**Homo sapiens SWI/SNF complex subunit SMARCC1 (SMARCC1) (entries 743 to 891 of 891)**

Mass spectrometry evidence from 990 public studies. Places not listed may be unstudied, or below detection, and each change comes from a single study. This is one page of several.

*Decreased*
* day 21 of differentiation vs day 0 iPSCs [human Ff-I01 iPSCs differentiated into hepatocyte-like cells in 2D culture]: 4.4× (n=3)
* apical-out suspension culture vs Matrigel culture, both in differentiation medium for 6 days [human jejunal enteroids derived from adult stem cells]: 4.3× (n=4)
* heat shock (0 h recovery) vs mock shock [NP-40-soluble proteins of human K562 cells]: 1.9× (n=3)
* heat shock (1 h recovery) vs mock shock [NP-40-soluble proteins of human K562 cells]: 1.5× (n=3)
* heat shock (2 h recovery) vs mock shock [NP-40-soluble proteins of human K562 cells]: 1.4× (n=3)
* heat shock (3 h recovery) vs mock shock [NP-40-soluble proteins of human K562 cells]: 1.4× (n=3)
* ATP6V1E1 knockdown vs non-targeting control [lysosomes isolated by Lyso-IP from human K562 CRISPRi cells (total lysosomal extract)]: 2.1× (n=3)
* differentiation day 1 (24 h) vs proliferating myoblasts (day -1) [immortalized human KM155C25 skeletal muscle satellite cells]: 1.4× (n=3)
* differentiation day 2 (48 h) vs proliferating myoblasts (day -1) [immortalized human KM155C25 skeletal muscle satellite cells]: 1.5× (n=3)
* differentiation day 3 (72 h) vs proliferating myoblasts (day -1) [immortalized human KM155C25 skeletal muscle satellite cells]: 1.5× (n=3)
* differentiation day 4 (96 h) vs proliferating myoblasts (day -1) [immortalized human KM155C25 skeletal muscle satellite cells]: 1.6× (n=3)
* M1 macrophages vs monocytes [monocyte-derived myeloid cells from healthy human blood donors vs monocytes from healthy human blood donors]: 3.8× (n=3)
* M2 macrophages vs monocytes [monocyte-derived myeloid cells from healthy human blood donors vs monocytes from healthy human blood donors]: 5.1× (n=3)
* STARD7 shRNA knockdown vs control shRNA [human MCF7 breast cancer cells]: 2.3× (n=3)
* palbociclib (7 days) vs DMSO, in serum-containing medium [human MDA-MB-231 breast cancer cells]: 2× (n=2)
* palbociclib (7 days) vs DMSO, serum-free medium for the last 24 h [human MDA-MB-231 breast cancer cells]: 1.9× (n=3)
* day 59 duct-like organoids vs day 13 pancreatic progenitors [pancreatic cells differentiated in vitro from human embryonic stem cell line HUES8]: 1.5× (n=3)
* day 3 vs day 0 of neuronal induction, 2D culture [human ReNcell neural stem cells differentiated into neurons]: 1.7× (n=2)
* day 8 vs day 0 of neuronal induction, 2D culture [human ReNcell neural stem cells differentiated into neurons]: 2.4× (n=2)
* day 18 vs day 0 of neuronal induction, 2D culture [human ReNcell neural stem cells differentiated into neurons]: 2.5× (n=2)
* day 3 vs day 0 of neuronal induction, 3D culture [human ReNcell neural stem cells differentiated into neurons]: 1.6× (n=2); this study has 2 more such comparisons
* palbociclib alone (enlarged) vs palbociclib plus Torin1 for 6 days [human RPE1 cells arrested in G1 with palbociclib]: 1.4× (n=3)
* FLCN knockout vs FLCN wild-type [human RPTEC/TERT1 renal proximal tubular epithelial cells]: 2.4× (n=3)
* retinoic acid in 3% FBS for 6 days vs undifferentiated [human SH-SY5Y neuroblastoma cells]: 1.7× (n=3)
* retinoic acid then retinoic acid plus TPA in 3% FBS for 6 days vs undifferentiated [human SH-SY5Y neuroblastoma cells]: 2× (n=3)
* differentiation for 10 days vs undifferentiated, wild type [human SH-SY5Y neuroblastoma cells]: 1.8× (n=3)
* day 60 vs day 40 [intact dorsal forebrain-enriched telencephalic organoids grown from human H9 embryonic stem cells]: 1.6× (n=3)
* day 90 vs day 60 [intact dorsal forebrain-enriched telencephalic organoids grown from human H9 embryonic stem cells]: 1.5× (n=3)
* PMA-differentiated M0 macrophages vs undifferentiated THP-1 monocytes [PMA-differentiated human THP-1 macrophages vs human THP-1 cells]: 2.1× (n=3)
* reconditioning with whole blood vs decellularized [tissue-engineered human veins]: 1.5× (n=15)
* aging vs control [human WI-38 fibroblast cells]: 3.4×

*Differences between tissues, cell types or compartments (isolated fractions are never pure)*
* embryonal carcinoma cells vs foreskin fibroblasts [Homo sapiens]: 4.6× higher (n=3)
* nucleus vs cytosol, resting cells [Homo sapiens CD4+ T cells]: 4.8× higher (n=3)
* cortical plate vs ventricular zone [microdissected layers of human developing neocortex]: 2.1× lower (n=4, technical repeats)
* nucleus vs cytoplasm in mock-infected cells [Homo sapiens cultured cells]: 14× higher (n=4)
* embryonic stem cells vs foreskin fibroblasts [Homo sapiens]: 11× higher (n=3)
* fibroblasts vs embryonic stem cells [Homo sapiens]: 1.7× lower (n=3)
* fibroblasts vs iPSCs [Homo sapiens]: 1.9× lower (n=3)
* foreskin fibroblasts vs H9 embryonic stem cells [Homo sapiens]: 2× lower (n=3)
* foreskin fibroblasts vs HS980 embryonic stem cells [Homo sapiens]: 1.9× lower (n=3)
* nuclear vs cytoplasmic fraction, mock-infected [Homo sapiens foreskin fibroblasts]: 18× higher (n=3)
* nuclear fraction vs cytoplasmic fraction [Homo sapiens HEK293F cells]: 10× higher (n=4)
* HepG2 cells vs PH5CH hepatocytes [Homo sapiens]: 1.8× higher (n=3)
* HLE cells vs PH5CH hepatocytes [Homo sapiens]: 1.8× higher (n=3)
* HT-29 cells vs iPSCs [Homo sapiens]: 1.6× lower (n=3)
* HUVECs vs iPSCs [Homo sapiens]: 15× lower (n=3)
* neurites vs somata, wild-type ZNF804A [Homo sapiens iPSC-derived cortical neurons]: 2.2× lower (n=5)
* KURAMOCHI vs OVSAHO cells [Homo sapiens]: 2.7× higher (n=6)
* CD44-negative GLAST-negative oligodendrocyte-like cells vs CD44-positive GLAST-positive astrocyte-like cells [sorted cells of the IDH1-mutant astrocytoma-derived line LGG275 after growth factor withdrawal]: 2.3× higher (n=3)
* liver sinusoidal endothelial cells vs hepatocytes [Homo sapiens]: 5× higher (n=3)
* nucleus vs whole cell input [human neural stem cells]: 4.6× higher (n=4)
* nucleus vs cytosol [human neural stem cells]: 11× higher (n=4)
* hSYN1::dTomato+ neurons vs SOX2::EGFP+ progenitors at day 40 [Homo sapiens]: 1.4× lower (n=3)
* hSYN1::dTomato+ neurons vs SOX2::EGFP+ progenitors at day 60 [Homo sapiens]: 1.6× lower (n=3)
* hSYN1::dTomato+ neurons vs SOX2::EGFP+ progenitors at day 90 [Homo sapiens]: 1.5× lower (n=3)
* hSYN1::dTomato+ neurons vs SOX2::EGFP+ progenitors at day 120 [Homo sapiens]: 1.8× lower (n=3)
* islets vs exocrine tissue, non-pregnant [Homo sapiens]: 1.6× lower (n=6)
* RKO cells vs iPSCs [Homo sapiens]: 1.9× lower (n=3)
* SCC-25 cells vs HSC-6 cells [Homo sapiens]: 2.1× lower (n=3)

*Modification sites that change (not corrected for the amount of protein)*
* K354 acetylation (Q92922): MS-275 (3 µM, 6 h) vs untreated [human HAP1 cells]: 1.5× higher (n=3)
* K354 acetylation (Q92922): MS-275 (3 µM, 24 h) vs untreated [human HAP1 cells]: 1.9× higher (n=3)
* K354 acetylation (Q92922): HDAC3 knockout with catalytically inactive HDAC3 vs wild type [human HAP1 cells]: 2× higher (n=3)
* K359 acetylation (Q92922): KANSL2 knockout vs wild type [human JJN3 multiple myeloma cells]: 1.8× higher (n=4)
* K401 acetylation (Q92922): HDAC3 knockout with catalytically inactive HDAC3 vs wild type [human HAP1 cells]: 2× higher (n=3)
* K588 acetylation (Q92922): MS-275 (3 µM, 24 h) vs untreated [human HAP1 cells]: 1.4× lower (n=3)
* K588 acetylation (Q92922): HDAC3 knockout with catalytically inactive HDAC3 vs wild type [human HAP1 cells]: 1.9× higher (n=3)
* K588 acetylation (Q92922): KANSL2 knockout vs wild type [human JJN3 multiple myeloma cells]: 1.4× higher (n=4)
* K592 acetylation (Q92922): HDAC3 knockout with catalytically inactive HDAC3 vs wild type [human HAP1 cells]: 1.7× higher (n=3)
* K608 acetylation (Q92922): MS-275 (3 µM, 6 h) vs untreated [human HAP1 cells]: 1.3× higher (n=3)
* K608 acetylation (Q92922): MS-275 (3 µM, 24 h) vs untreated [human HAP1 cells]: 1.4× higher (n=3)
* K608 acetylation (Q92922): HDAC3 knockout with catalytically inactive HDAC3 vs wild type [human HAP1 cells]: 2× higher (n=3)
* K608 acetylation (Q92922): KANSL2 knockout vs wild type [human JJN3 multiple myeloma cells]: 1.5× higher (n=4)
* K61 acetylation (Q92922): MS-275 (3 µM, 24 h) vs untreated [human HAP1 cells]: 1.4× higher (n=3)
* K739 acetylation (Q92922): MS-275 (3 µM, 24 h) vs untreated [human HAP1 cells]: 1.5× lower (n=3)
* K739 acetylation (Q92922): HDAC3 knockout with catalytically inactive HDAC3 vs wild type [human HAP1 cells]: 1.6× higher (n=3)
* K750 acetylation (Q92922): MS-275 (3 µM, 24 h) vs untreated [human HAP1 cells]: 1.6× lower (n=3)
* K750 acetylation (Q92922): HDAC3 knockout with catalytically inactive HDAC3 vs wild type [human HAP1 cells]: 2.5× higher (n=3)
* K750 acetylation (Q92922): KANSL2 knockout vs wild type [human JJN3 multiple myeloma cells]: 1.6× higher (n=4)
* K772 acetylation (Q92922): HDAC3 knockout with catalytically inactive HDAC3 vs wild type [human HAP1 cells]: 2× higher (n=3)
* K792 acetylation (Q92922): MS-275 (3 µM, 24 h) vs untreated [human HAP1 cells]: 1.3× lower (n=3)
* K792 acetylation (Q92922): HDAC3 knockout with catalytically inactive HDAC3 vs wild type [human HAP1 cells]: 1.8× higher (n=3)
* K806 acetylation (Q92922): HDAC3 knockout with catalytically inactive HDAC3 vs wild type [human HAP1 cells]: 1.9× higher (n=3)
* K814 acetylation (Q92922): HDAC3 knockout with catalytically inactive HDAC3 vs wild type [human HAP1 cells]: 2.2× higher (n=3)
* K818 acetylation (Q92922): MS-275 (3 µM, 24 h) vs untreated [human HAP1 cells]: 1.3× lower (n=3)
* K818 acetylation (Q92922): HDAC3 knockout with catalytically inactive HDAC3 vs wild type [human HAP1 cells]: 1.8× higher (n=3)
* K846 acetylation (Q92922): MS-275 (3 µM, 24 h) vs untreated [human HAP1 cells]: 1.5× lower (n=3)
* K846 acetylation (Q92922): HDAC3 knockout with catalytically inactive HDAC3 vs wild type [human HAP1 cells]: 1.5× higher (n=3)
* K854 acetylation (Q92922): MS-275 (3 µM, 24 h) vs untreated [human HAP1 cells]: 1.4× lower (n=3)
* K854 acetylation (Q92922): HDAC3 knockout with catalytically inactive HDAC3 vs wild type [human HAP1 cells]: 1.9× higher (n=3)
* K855 acetylation (Q92922): MS-275 (3 µM, 24 h) vs untreated [human HAP1 cells]: 1.4× lower (n=3)
* S310 phosphorylation (Q92922): mavacamten vs DMSO control [human cardiac organoids derived from pluripotent stem cells in culture]: 20× higher (n=4)
* S310 phosphorylation (Q92922): nifedipine vs DMSO control [human cardiac organoids derived from pluripotent stem cells in culture]: 21× higher (n=4)
* S310 phosphorylation (Q92922): activation for 6 h vs unstimulated [human Jurkat T cells]: 1.5× lower (n=3)
* S310 phosphorylation (Q92922): cisplatin for 24 h vs untreated, V5 control cells [human OVCAR5 ovarian cancer cells]: 2.2× higher (n=4)
* S310 phosphorylation (Q92922): DYRK1B-SFB overexpression (doxycycline, 36 h) vs DYRK1B control line [human RPE1 epithelial cells]: 1.6× lower (n=2)
* S310 phosphorylation (Q92922): SCF (8 min) vs untreated [human skin-derived mast cells cultured from skin]: 2.3× lower (n=3)
* S310 phosphorylation (Q92922): SCF (8 min) vs untreated [human skin-derived mast cells cultured from foreskin tissue]: 2.3× lower (n=3)
* S310 phosphorylation (Q92922): 8 days vs 0 min of differentiation [human pluripotent stem cells differentiating into cerebral organoids]: 1.4× lower (n=4)
* S310 phosphorylation (Q92922): MRTX1257 (24 h) vs DMSO [human SW837 colorectal cancer cells]: 1.3× lower (n=4)
* S310 phosphorylation (Q92922): MRTX1257 (72 h) vs DMSO [human SW837 colorectal cancer cells]: 1.4× lower (n=4)
* S310 phosphorylation (Q92922): lipid-tethered Siglec-9 glycopolypeptide vs vehicle, both with LPS for 5 min [CMAS knockout THP-1 macrophages stimulated with LPS]: 1.4× lower (n=3)
* S319 phosphorylation (Q92922): 30 min anti-IgM stimulation vs unstimulated, both with DMSO solvent [human BL-2 Burkitt lymphoma cells]: 1.6× higher (n=2)
* S328 phosphorylation (Q92922): DYRK1B-SFB overexpression (doxycycline, 36 h) vs DYRK1B control line [human RPE1 epithelial cells]: 1.4× lower (n=2)
* S328 and/or S330 phosphorylation (Q92922): calcium ionophore-derived EVs (30 min) vs PBS [human HMEC-1 microvascular endothelial cells]: 2.3× lower (n=3)
* S328 and/or S330 phosphorylation (Q92922): USP7 inhibitor (4 h) vs untreated [human retinal pigment epithelial cells]: 1.4× lower (n=2)
* S328 and/or S330 phosphorylation (Q92922): okadaic acid vs untreated [human retinal pigment epithelial cells]: 2.2× lower (n=3)
* S328 and/or S330 phosphorylation (Q92922): differentiated adipocytes (solvent) vs preadipocytes [differentiated human SGBS adipocytes at day 12 vs human SGBS preadipocytes]: 2× lower (n=4)
* S330 phosphorylation (Q92922): activation for 6 h vs unstimulated [human Jurkat T cells]: 1.5× higher (n=3)
* S330 phosphorylation (Q92922): DYRK1B-SFB overexpression (doxycycline, 36 h) vs DYRK1B control line [human RPE1 epithelial cells]: 1.4× lower (n=2)
* S357 phosphorylation (Q92922): activation for 15 min vs unstimulated [human Jurkat T cells]: 2.7× higher (n=3)
* S357 phosphorylation (Q92922): brigatinib (2.5 µM, 24 h) vs untreated [human OVCAR-8 ovarian cancer cells]: 1.9× lower (n=3)
* S357 phosphorylation (Q92922): copanlisib plus subasumstat (24 h) vs vehicle control (24 h) [human pancreatic ductal adenocarcinoma cells]: 1.6× lower (n=3)
* S357 phosphorylation (Q92922): SCF (8 min) vs untreated [human skin-derived mast cells cultured from skin]: quantified only in SCF 8 min (n=3)
* S357 phosphorylation (Q92922): SCF (8 min) vs untreated [human skin-derived mast cells cultured from foreskin tissue]: quantified only in SCF 8 min (n=3)
* S357 phosphorylation (Q92922): 8 days vs 0 min of differentiation [human pluripotent stem cells differentiating into cerebral organoids]: 1.7× lower (n=4)
* S395 phosphorylation (Q92922): vvDD-IL2 vaccinia virus infection vs mock [human PANC-1 pancreatic carcinoma cells]: 1.8× higher (n=4)
* S432 phosphorylation (Q92922): 8 days vs 0 min of differentiation [human pluripotent stem cells differentiating into cerebral organoids]: 1.8× lower (n=4)
* S573 phosphorylation (Q92922): 30 min anti-IgM stimulation vs unstimulated, both with DMSO solvent [human BL-2 Burkitt lymphoma cells]: 1.5× higher (n=2)
* S822 phosphorylation (Q92922): CT45 siRNA vs control siRNA, carboplatin [human 59M ovarian cancer cells]: 2.3× lower (n=4)
* S822 phosphorylation (Q92922): cisplatin for 24 h vs untreated, V5-CT45 cells [human OVCAR5 ovarian cancer cells]: 3.3× higher (n=4)
* S825 phosphorylation (Q92922): cisplatin for 24 h vs untreated, V5-CT45 cells [human OVCAR5 ovarian cancer cells]: 2.6× higher (n=4)
* S825 phosphorylation (Q92922): 4 days vs 0 min of differentiation [human pluripotent stem cells differentiating into cerebral organoids]: 1.3× higher (n=4)
* S830 phosphorylation (Q92922): 4 days vs 0 min of differentiation [human pluripotent stem cells differentiating into cerebral organoids]: 1.5× higher (n=4)
* T335 phosphorylation (Q92922): vvDD-IL2 vaccinia virus infection vs mock [human PANC-1 pancreatic carcinoma cells]: 1.5× lower (n=4)
* T335 phosphorylation (Q92922): USP7 inhibitor (2 h) vs untreated [human retinal pigment epithelial cells]: 1.7× higher (n=3)
* T335 phosphorylation (Q92922): okadaic acid vs untreated [human retinal pigment epithelial cells]: 3× higher (n=3)
* T335 phosphorylation (Q92922): DYRK1A(WT)-SFB overexpression vs parental [human RPE-1 retinal pigment epithelial cells]: 1.5× lower (n=4)
* T335 phosphorylation (Q92922): kinase-dead DYRK1A(K188R)-SFB vs wild-type DYRK1A-SFB overexpression [human RPE-1 retinal pigment epithelial cells]: 1.5× higher (n=4)
* T368 phosphorylation (Q92922): 4 days vs 0 min of differentiation [human pluripotent stem cells differentiating into cerebral organoids]: 1.5× higher (n=4)
* T368 phosphorylation (Q92922): 8 days vs 0 min of differentiation [human pluripotent stem cells differentiating into cerebral organoids]: 1.4× higher (n=4)
* T398 phosphorylation (Q92922): SARS-CoV-2 infection (24 h) vs mock [human A549-ACE2 cells]: 2.4× lower (n=3)
* T398 phosphorylation (Q92922): 30 min anti-IgM stimulation vs unstimulated, both with DMSO solvent [human BL-2 Burkitt lymphoma cells]: 1.9× lower (n=2)
* T398 phosphorylation (Q92922): orthochromatic stage vs polychromatophilic stage [FACS-sorted erythroid cells from in vitro differentiation of human CD34+ hematopoietic stem and progenitor cells]: 3.8× lower (n=4)
* T398 phosphorylation (Q92922): MRTX1257 (24 h) vs DMSO [human NCI-H358 lung cancer cells]: 2.4× lower (n=4)
* T398 phosphorylation (Q92922): activation for 15 min vs unstimulated [human Jurkat T cells]: 2.7× lower (n=3)
* T398 phosphorylation (Q92922): activation for 18 h vs unstimulated [human Jurkat T cells]: 2.7× lower (n=3)
* T398 phosphorylation (Q92922): MRTX1257 (24 h) vs DMSO [human MIA PaCa-2 pancreatic cancer cells]: 2.1× lower (n=4)
* T398 phosphorylation (Q92922): vvDD-IL2 vaccinia virus infection vs mock [human PANC-1 pancreatic carcinoma cells]: 1.6× lower (n=4)
* T398 phosphorylation (Q92922): copanlisib (24 h) vs vehicle control (24 h) [human pancreatic ductal adenocarcinoma cells]: 3.6× lower (n=3)
* T398 phosphorylation (Q92922): copanlisib plus subasumstat (24 h) vs vehicle control (24 h) [human pancreatic ductal adenocarcinoma cells]: 3.3× lower (n=3)
* T398 phosphorylation (Q92922): DYRK1B-SFB overexpression (doxycycline, 36 h) vs DYRK1B control line [human RPE1 epithelial cells]: 1.5× lower (n=2)
* T398 phosphorylation (Q92922): 8 days vs 0 min of differentiation [human pluripotent stem cells differentiating into cerebral organoids]: 2× lower (n=4)
* T398 phosphorylation (Q92922): MRTX1257 (24 h) vs DMSO [human SW837 colorectal cancer cells]: 1.7× lower (n=4)
* T398 phosphorylation (Q92922): MRTX1257 (72 h) vs DMSO [human SW837 colorectal cancer cells]: 1.4× lower (n=4)
* T553 phosphorylation (Q92922): 10% serum (10 min) vs untreated [human BT-474 cells]: 15× higher (n=4)
* T553 phosphorylation (Q92922): 10% serum (10 min) vs untreated [human cardiac myocytes (HCM) in culture]: 19× higher (n=4)
* T553 phosphorylation (Q92922): 10% serum (10 min) vs untreated [human DLD-1 cells]: 28× higher (n=4)
* Y352 phosphotyrosine (Q92922): pirtobrutinib vs DMSO in wild-type BTK cells [human TMD8 lymphoma cells expressing BTK]: 2.1× lower (n=2)
* Y352 phosphotyrosine (Q92922): pirtobrutinib vs DMSO in BTK L528W cells [human TMD8 lymphoma cells expressing BTK]: 1.4× lower (n=3)